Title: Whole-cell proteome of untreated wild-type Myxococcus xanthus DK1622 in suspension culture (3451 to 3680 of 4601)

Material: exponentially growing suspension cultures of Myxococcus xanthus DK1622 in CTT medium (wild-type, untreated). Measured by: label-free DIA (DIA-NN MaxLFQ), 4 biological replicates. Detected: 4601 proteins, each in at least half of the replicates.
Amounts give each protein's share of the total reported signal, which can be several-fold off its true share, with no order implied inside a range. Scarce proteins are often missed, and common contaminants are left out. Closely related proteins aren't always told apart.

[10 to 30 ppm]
  ada (ADA regulatory protein) [Q1CZY7]
  argR (Arginine repressor) [Q1D266]
  carC (Phytoene dehydrogenase) [Q1CX18]
  cheR (Chemotaxis protein methyltransferase CheR) [Q1D8X4]
  fpr (Ferredoxin--NADP reductase) [Q1D181]
  katB (Catalase) [Q1D461]
  lpxK (Tetraacyldisaccharide 4'-kinase) [Q1D3A0]
  mmrA (Major facilitator family protein MmrA) [Q1CZY0]
  moaA (Cyclic pyranopterin monophosphate synthase) [Q1D4L5]
  moaDE (Molybdopterin synthase sulfur carrier subunit) [Q1D990]
  MXAN_0014 (Methyltransferase small domain-containing protein) [Q1DGC6]
  MXAN_0025 (JAB domain-containing protein) [Q1DGB5]
  MXAN_0045 (Conserved domain protein) [Q1DG95]
  MXAN_0105 (Drug resistance transporter, EmrB/QacA family) [Q1DG35]
  MXAN_0147 (Putative acetyltransferase) [Q1DFZ3]
  MXAN_0173 (Uncharacterized protein) [Q1DFW7]
  MXAN_0183 (Lipoprotein) [Q1DFV7]
  MXAN_0284 (DUF6484 domain-containing protein) [Q1DFK9]
  MXAN_0294 (Uncharacterized protein) [Q1DFJ9]
  MXAN_0353 (Sigma-54 dependent transcriptional regulator, Fis family) [Q1DFE6]
  MXAN_0366 (Endonuclease/exonuclease/phosphatase family protein) [Q1DFD3]
  MXAN_0374 (Oxidoreductase, short chain dehydrogenase/reductase family) [Q1DFC5]
  MXAN_0529 (4-alpha-glucanotransferase) [Q1DEX5]
  MXAN_0565 (DUF2378 family protein) [Q1DET9]
  MXAN_0566 (Hydrolase) [Q1DET8]
  MXAN_0603 (Putative sigma-54 dependent transcriptional regulator) [Q1DEQ2]
  MXAN_0606 (Transporter, small conductance mechanosensitive ion channel (MscS) family) [Q1DEP9]
  MXAN_0665 (Transcriptional regulator, TetR family) [Q1DEJ0]
  MXAN_0682 (Methyltransferase) [Q1DEH3]
  MXAN_0684 (Ferric siderophore ABC transporter, ATP-binding protein) [Q1DEH1]
  MXAN_0696 (Putative permease) [Q1DEF9]
  MXAN_0699 (ER-bound oxygenase mpaB/mpaB'/Rubber oxygenase catalytic domain-containing protein) [Q1DEF6]
  MXAN_0738 (TadE-like domain-containing protein) [Q1DEB9]
  MXAN_0784 (Transcriptional regulator, LysR family) [Q1DE75]
  MXAN_0788 (Phospholipase D-like domain-containing protein) [Q1DE72]
  MXAN_0805 (Peptidase, M10A/M12A subfamilies) [Q1DE55]
  MXAN_0812 (Macroglobulin domain-containing protein) [Q1DE48]
  MXAN_0816 (Uncharacterized protein) [Q1DE44]
  MXAN_0860 (DUF2490 domain-containing protein) [Q1DE02]
  MXAN_0876 (Glycosyl transferase, group 2 family protein) [Q1DDY6]
  MXAN_0882 (Serine/threonine protein kinase) [Q1DDY0]
  MXAN_0902 (Acyltransferase domain protein) [Q1DDW0]
  MXAN_0943 (Transcriptional regulator, MarR family) [Q1DDR9]
  MXAN_0945 (Tetratricopeptide repeat protein) [Q1DDR7]
  MXAN_0993 (Sensory box histidine kinase/response regulator) [Q1DDL9]
  MXAN_1000 (Putative membrane protein) [Q1DDL2]
  MXAN_1058 (LPS export ABC transporter periplasmic protein LptC) [Q1DDF4]
  MXAN_1067 (Uncharacterized protein) [Q1DDE6]
  MXAN_1146 (TadE-like domain-containing protein) [Q1DD67]
  MXAN_1164 (GAF domain protein) [Q1DD49]
  MXAN_1291 (Non-ribosomal peptide synthetase) [Q1DCS5]
  MXAN_1292 (Diiron oxygenase) [Q1DCS4]
  MXAN_1333 (Calcium-binding protein) [Q1DCN3]
  MXAN_1341 (Gluconate 2-dehydrogenase) [Q1DCM5]
  MXAN_1352 (Putative lipoprotein) [Q1DCL4]
  MXAN_1364 (GTP pyrophosphokinase) [Q1DCK2]
  MXAN_1498 (Uncharacterized protein) [Q1DC73]
  MXAN_1512 (Conserved domain protein) [Q1DC59]
  MXAN_1517 (Uncharacterized protein) [Q1DC54]
  MXAN_1541 (SNF2/helicase domain protein) [Q1DC30]
  MXAN_1553 (Histidine kinase) [Q1DC18]
  MXAN_1583 (Putative membrane protein) [Q1DBY8]
  MXAN_1589 (Putative para-aminobenzoate synthase, glutamine amidotransferase component) [Q1DBY2]
  MXAN_1614 (TldD/PmbA family protein) [Q1DBV7]
  MXAN_1622 (PCI domain-containing protein) [Q1DBU9]
  MXAN_1711 (Transcriptional regulator, LysR family) [Q1DBL1]
  MXAN_1726 (Transcriptional regulator, LysR family) [Q1DBJ6]
  MXAN_1742 (Fatty acid desaturase family protein) [Q1DBI1]
  MXAN_1897 (DUF2381 family protein) [Q1DB31]
  MXAN_1907 (Novel STAND NTPase 3 domain-containing protein) [Q1DB21]
  MXAN_1949 (Uncharacterized protein) [Q1DAY6]
  MXAN_1967 (Putative peptidase, S8 (Subtilisin) family) [Q1DAX1]
  MXAN_1991 (Uncharacterized protein) [Q1DAU7]
  MXAN_2137 (Oxidoreductase, aldo/keto reductase family) [Q1DAG3]
  MXAN_2200 (Putative lipoprotein) [Q1DAA1]
  MXAN_2201 (Alpha/beta hydrolase domain protein) [Q1DAA0]
  MXAN_2218 (Oxidoreductase, 2OG-Fe(II) oxygenase family) [Q1DA84]
  MXAN_2221 (Peptidase, M27 (PrtB) family) [Q1DA81]
  MXAN_2254 (Conserved domain protein) [Q1DA48]
  MXAN_2346 (Uncharacterized protein) [Q1D9V7]
  MXAN_2354 (Metallo-beta-lactamase family protein) [Q1D9U9]
  MXAN_2360 (Putative arginyl-tRNA--protein transferase) [Q1D9U3]
  MXAN_2402 (Prolyl 4-hydroxylase alpha subunit Fe(2+) 2OG dioxygenase domain-containing protein) [Q1D9Q1]
  MXAN_2406 (Uncharacterized protein) [Q1D9P7]
  MXAN_2468 (PBS lyase HEAT-like repeat/cyclic nucleotide-binding domain protein) [Q1D9I5]
  MXAN_2477 (Putative membrane protein) [Q1D9H6]
  MXAN_2489 (YdhG-like domain-containing protein) [Q1D9G5]
  MXAN_2547 (Secondary thiamine-phosphate synthase enzyme) [Q1D9A7]
  MXAN_2569 (Uncharacterized protein) [Q1D985]
  MXAN_2573 (DUF2325 domain-containing protein) [Q1D981]
  MXAN_2601 (Conserved domain protein) [Q1D953]
  MXAN_2612 (Putative ada regulatory protein) [Q1D942]
  MXAN_2613 (Ser/Thr protein phosphatase family protein) [Q1D941]
  MXAN_2639 (DUF3108 domain-containing protein) [Q1D915]
  MXAN_2676 (DUF5666 domain-containing protein) [Q1D8Y0]
  MXAN_2711 (Transcriptional regulator, TetR family) [Q1D8U5]
  MXAN_2713 (M23 peptidase domain protein) [Q1D8U3]
  MXAN_2723 (Adenylate/guanylate cyclase domain protein) [Q1D8T3]
  MXAN_2724 (Ferredoxin-related protein) [Q1D8T2]
  MXAN_2763 (Sensor histidine kinase/response regulator) [Q1D8P3]
  MXAN_2802 (Methyltransferase domain-containing protein) [Q1D8K4]
  MXAN_2810 (Uncharacterized protein) [Q1D8J6]
  MXAN_2851 (P/Homo B domain-containing protein) [Q1D8G1]
  MXAN_2865 (Uncharacterized protein) [Q1D8E7]
  MXAN_2886 (HAD-superfamily hydrolase, subfamily IA, variant 1) [Q1D8C6]
  MXAN_2888 (Coproporphyrinogen III oxidase family protein) [Q1D8C4]
  MXAN_2938 (Chitin-binding protein) [Q1D875]
  MXAN_3000 (Putative lipoprotein) [Q1D814]
  MXAN_3079 (Phasin family protein) [Q1D7U1]
  MXAN_3182 (Serine/threonine protein kinase) [Q1D7I8]
  MXAN_3190 (Methyltransferase domain-containing protein) [Q1D7I2]
  MXAN_3265 (Protein-glutamine gamma-glutamyltransferase-like C-terminal domain-containing protein) [Q1D7A9]
  MXAN_3275 (VWA domain-containing protein) [Q1D799]
  MXAN_3285 (Peptidase, S8A (Subtilisin) subfamily) [Q1D789]
  MXAN_3352 (Pseudouridine synthase) [Q1D724]
  MXAN_3380 (Hydrolase, alpha/beta fold family) [Q1D6Z6]
  MXAN_3397 (Ribonuclease Z family protein) [Q1D6X9]
  MXAN_3497 (Bacterial transcriptional activator domain-containing protein) [Q1D6N2]
  MXAN_3566 (Amidase) [Q1D6G7]
  MXAN_3588 (Putative membrane protein) [Q1D6E5]
  MXAN_3635 (Non-ribosomal peptide synthase/polyketide synthase) [Q1D6A1]
  MXAN_3650 (Putative permease) [Q1D686]
  MXAN_3667 (Outer membrane protein beta-barrel domain-containing protein) [Q1D669]
  MXAN_3672 (Putative cation efflux system protein czcB) [Q1D664]
  MXAN_3714 (Pseudouridine synthase, RluA family) [Q1D623]
  MXAN_3729 (PQQ enzyme repeat domain protein) [Q1D609]
  MXAN_3772 (Putative lipoprotein) [Q1D5W9]
  MXAN_3807 (Lipid A deacylase LpxR family protein) [Q1D5T4]
  MXAN_3896 (Putative lipoprotein) [Q1D5J7]
  MXAN_3912 (Mce family protein) [Q1D5I1]
  MXAN_3943 (Cytochrome P450 family protein) [Q1D5F0]
  MXAN_3973 (Phytanoyl-CoA dioxygenase) [Q1D5C0]
  MXAN_3998 (SH3b domain-containing protein) [Q1D595]
  MXAN_4040 (Uncharacterized protein) [Q1D554]
  MXAN_4050 (Dioxygenase) [Q1D545]
  MXAN_4245 (Response regulator) [Q1D4K3]
  MXAN_4256 (CHASE2 domain protein) [Q1D4J2]
  MXAN_4279 (Putative helicase) [Q1D4G9]
  MXAN_4308 (Tetratricopeptide repeat protein) [Q1D4E0]
  MXAN_4311 (Uncharacterized protein) [Q1D4D7]
  MXAN_4413 (Uncharacterized protein) [Q1D439]
  MXAN_4426 (Putative membrane protein) [Q1D426]
  MXAN_4427 (protein-tyrosine-phosphatase) [Q1D425]
  MXAN_4444 (Histidine kinase) [Q1D408]
  MXAN_4534 (Chitinase, class I) [Q1D3S1]
  MXAN_4554 (Lantibiotic dehydratase N-terminal domain-containing protein) [Q1D3Q1]
  MXAN_4558 (Uncharacterized protein) [Q1D3P7]
  MXAN_4583 (Hydrolase, alpha/beta fold family) [Q1D3M2]
  MXAN_4600 (Radical SAM domain protein) [Q1D3K5]
  MXAN_4715 (PHP domain protein) [Q1D396]
  MXAN_4786 (Histidine kinase) [Q1D325]
  MXAN_4799 (OmpA domain protein) [Q1D313]
  MXAN_4803 (Type IV / VI secretion system DotU domain-containing protein) [Q1D309]
  MXAN_4816 (Thioredoxin domain-containing protein) [Q1D2Z6]
  MXAN_4821 (Sulfate ABC transporter, periplasmic sulfate-binding protein) [Q1D2Z1]
  MXAN_4827 (Flavin reductase domain protein) [Q1D2Y5]
  MXAN_4914 (F5/8 type C domain protein) [Q1D2Q3]
  MXAN_4925 (Methyltransferase) [Q1D2P2]
  MXAN_4951 (ICE-like protease (Caspase) p20 domain protein) [Q1D2L6]
  MXAN_4978 (Uncharacterized protein) [Q1D2I9]
  MXAN_5037 (Uncharacterized protein) [Q1D2D1]
  MXAN_5402 (Putative cytochrome c) [Q1D1C4]
  MXAN_5418 (Hydrolase, NUDIX family) [Q1D1A8]
  MXAN_5494 (Conserved domain protein) [Q1D136]
  MXAN_5496 (ArsC family protein) [Q1D134]
  MXAN_5519 (Beta-lactamase) [Q1D111]
  MXAN_5565 (Acyltransferase family protein) [Q1D0W9]
  MXAN_5610 (Putative penicillin-binding protein) [Q1D0S4]
  MXAN_5657 (Tetratricopeptide repeat protein) [Q1D0M8]
  MXAN_5690 (Transglycosylase, Slt family) [Q1D0J5]
  MXAN_5761 (Acyltransferase domain protein) [Q1D0C5]
  MXAN_5845 (Periplasmic heavy metal sensor) [Q1D041]
  MXAN_5847 (ABC transporter substrate-binding protein) [Q1D039]
  MXAN_5914 (MOSC domain protein) [Q1CZX2]
  MXAN_5918 (Uncharacterized protein) [Q1CZW8]
  MXAN_5951 (D-ala D-ala ligase domain protein) [Q1CZT5]
  MXAN_6060 (Amine oxidase, flavin-containing) [Q1CZH8]
  MXAN_6132 (Lipoprotein) [Q1CZA8]
  MXAN_6149 (DNA-binding response regulator, LuxR family) [Q1CZ93]
  MXAN_6158 (ABM domain-containing protein) [Q1CZ84]
  MXAN_6189 (Uncharacterized protein) [Q1CZ53]
  MXAN_6198 (Uncharacterized protein) [Q1CZ44]
  MXAN_6199 (Putative proline racemase) [Q1CZ43]
  MXAN_6207 (DUF676 domain-containing protein) [Q1CZ35]
  MXAN_6240 (Uncharacterized protein) [Q1CZ04]
  MXAN_6280 (PDZ domain-containing protein) [Q1CYW6]
  MXAN_6338 (Sui1 family protein) [Q1CYR0]
  MXAN_6360 (IPT/TIG domain-containing protein) [Q1CYN9]
  MXAN_6435 (Peptidase, M48 family) [Q1CYG4]
  MXAN_6486 (Transcriptional regulator, MarR family) [Q1CYB5]
  MXAN_6544 (Immunity MXAN-0049 protein domain-containing protein) [Q1CY57]
  MXAN_6584 (NHL repeat protein) [Q1CY18]
  MXAN_6630 (Putative FAD-dependent dehydrogenase) [Q1CXX5]
  MXAN_6633 (Putative membrane protein) [Q1CXX3]
  MXAN_6638 (Isoprenylcysteine carboxyl methyltransferase) [Q1CXW8]
  MXAN_6687 (Putative membrane protein) [Q1CXR9]
  MXAN_6765 (ABC transporter, ATP-binding protein) [Q1CXJ0]
  MXAN_6820 (Putative lipoprotein) [Q1CXD6]
  MXAN_6899 (Putative lipoprotein) [Q1CX60]
  MXAN_6933 (Putative restriction endonuclease domain-containing protein) [Q1CX26]
  MXAN_6951 (Sensor histidine kinase/response regulator) [Q1CX07]
  MXAN_6953 (Histidine kinase) [Q1CX05]
  MXAN_6972 (Ser/Thr protein phosphatase family protein) [Q1CWY6]
  MXAN_7000 (Putative lipoprotein) [Q1CWW0]
  MXAN_7005 (Putative lipoprotein) [Q1CWV5]
  MXAN_7046 (Putative lipoprotein) [Q1CWR4]
  MXAN_7052 (Uncharacterized protein) [Q1CWQ8]
  MXAN_7081 (Putative lipoprotein) [Q1CWM9]
  MXAN_7221 (Putative lipoprotein) [Q1CW89]
  MXAN_7316 (Transcriptional regulator, TetR family) [Q1CVZ4]
  MXAN_7335 (Uncharacterized protein) [Q1CVX5]
  MXAN_7357 (VWA containing CoxE family protein) [Q1CVV8]
  MXAN_7399 (DUF155 domain-containing protein) [Q1CVR7]
  MXAN_7410 (Myxococcus xanthus double-CXXCG motif paralogous family) [Q1CVQ7]
  MXAN_7474 (Putative lipoprotein) [Q1CVJ6]
  MXAN_7515 (HEAT repeat domain-containing protein) [Q1CYA8]
  nla24 (Sigma-54 dependent DNA-binding response regulator Nla24) [Q1CVM8]
  pdcA (Penicillin-resistant DD-carboxypeptidase) [Q1DEU4]
  pdxA (4-hydroxythreonine-4-phosphate dehydrogenase) [Q1DF36]
  pilI (PilI) [O30386]
  pilS2 (Histidine kinase) [Q306N8]
  popD (PopC secretion inhibitor) [Q1DFT4]
  priA (Primosomal protein N') [Q1DCD8]
  pssA (CDP-diacylglycerol--serine O-phosphatidyltransferase) [Q1D8A5]
  recG (ATP-dependent DNA helicase RecG) [Q1D6X0]
  rnhA (Ribonuclease H) [Q1DA37]
  spoVG (Putative septation protein SpoVG) [Q1D295]
  tadA (tRNA-specific adenosine deaminase) [Q1DAZ5]
  trmD (tRNA (guanine-N(1)-)-methyltransferase) [Q1D6I2]
  uppP (Undecaprenyl-diphosphatase) [Q1CY86]